**Daphnia magna Enhancer of sevenless 2B protein (APZ42_019443)**

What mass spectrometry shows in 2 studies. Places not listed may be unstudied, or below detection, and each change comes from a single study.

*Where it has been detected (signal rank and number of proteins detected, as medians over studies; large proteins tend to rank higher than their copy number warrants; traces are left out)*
whole body; no. 1300 of 4400 (1 study)
gut; no. 1900 of 5000 (1 study)
whole organism; no. 1500 of 2300 (1 study)